**FLA1 – Fasciclin-like arabinogalactan protein 1, Arabidopsis thaliana**

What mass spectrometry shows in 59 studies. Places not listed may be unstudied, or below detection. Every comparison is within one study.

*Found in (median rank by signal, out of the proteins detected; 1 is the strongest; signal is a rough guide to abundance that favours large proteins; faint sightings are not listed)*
• dry seed  #220 of 2800 (1 study)
• leaf epidermis  #580 of 3700 (1 study)
• seed  #390 of 1400 (3 studies, 180 to 420)
• leaf epidermis (Arabidopsis thaliana with Fusarium graminearum)  #680 of 3600 (1 study)
• leaf trichomes  #400 of 940 (1 study)
• seedling  #1100 of 4700 (15 studies, middle half 660 to 1900)
• whole plant  #1200 of 4800 (4 studies, 760 to 1500)
• leaf  #910 of 2700 (12 studies, middle half 800 to 1100)
• rosette  #1200 of 3800 (3 studies, 1100 to 1200)
• cultured cells  #1500 of 5100 (2 studies, 1400 to 1600)
• root  #2700 of 5700 (6 studies, 400 to 2900)
• shoot  #2200 of 3700 (5 studies, 160 to 3100)
• cell suspension culture  #2900 of 4800 (1 study)

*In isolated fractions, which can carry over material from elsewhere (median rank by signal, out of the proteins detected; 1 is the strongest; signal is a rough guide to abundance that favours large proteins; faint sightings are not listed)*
• seed, polysomes  #130 of 5300 (1 study)
• root, plasma membrane  #150 of 4800 (1 study)
• rosette, apoplast  #63 of 820 (1 study)
• leaf apoplast, apoplastic fluid (Arabidopsis thaliana with Albugo laibachii)  #170 of 2000 (1 study)
• leaf apoplast, apoplastic fluid  #170 of 1400 (2 studies, 130 to 210)
• seed, monosomes  #360 of 6300 (1 study)
• leaf apoplast, apoplastic fluid (Arabidopsis thaliana with Albugo candida)  #200 of 2000 (1 study)
• seed, heat-stable proteome  #73 of 250 (1 study)
• germinating seed, heat-stable proteome  #110 of 490 (1 study)
• cultured cells, clathrin-coated vesicles  #300 of 3400 (1 study)
• hypocotyl, cytosol  #300 of 2900 (1 study)
• hypocotyl, membranes  #190 of 910 (1 study)
• leaf, apoplastic fluid  #230 of 1300 (1 study)
• seedling, heat-stable proteome  #170 of 650 (1 study)
• leaf, membranes  #470 of 2000 (2 studies, 310 to 620)
• leaf, cell wall  #670 of 2300 (1 study)

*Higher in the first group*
• Cvi-0 vs Col-0, imbibed seeds, monosomal fraction — seeds of Arabidopsis thaliana accession Cvi-0 vs seeds of Arabidopsis thaliana accession Col-0 — 3-fold (n=3)
• Cvi-0 vs Col-0, imbibed seeds, polysomal fraction — seeds of Arabidopsis thaliana accession Cvi-0 vs seeds of Arabidopsis thaliana accession Col-0 — 3.3-fold (n=3)
• carbon starvation vs control with carbon — Arabidopsis thaliana Col-0 plants — 1.5-fold (n=4)
• nitrogen starvation vs control with nitrogen — Arabidopsis thaliana Col-0 plants — 1.7-fold (n=4)
• nitrogen starvation vs control with nitrogen, in atg8 nine-gene mutant — Arabidopsis thaliana plants — 1.5-fold (n=4)

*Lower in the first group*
• 26 h vs 6 h after imbibition — seeds of Arabidopsis thaliana Col-0 — 1.7-fold (n=3)
• 48 h vs 26 h after imbibition — seeds of Arabidopsis thaliana Col-0 — 3-fold (n=3)
• 72 h vs 48 h after imbibition — seeds of Arabidopsis thaliana Col-0 — 1.8-fold (n=3)
• imbibed (48 h) vs freshly harvested seeds, polysomal fraction — seeds of Arabidopsis thaliana accession Col-0 — 5.8-fold (n=3)
• 150 mM NaCl for 2 days vs untreated, in Col-0 — seedlings of Arabidopsis thaliana Col-0 — 3.7-fold (n=3)
• light-grown vs dark-grown — Arabidopsis thaliana cell suspension cultures — 1.7-fold (n=4)

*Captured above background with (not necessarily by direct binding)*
• CASP1-TurboID vs plasma membrane TurboID (SYP122) — streptavidin pull-downs from roots of Arabidopsis thaliana seedlings fed biotin — quantified only in CASP1-TurboID (n=3)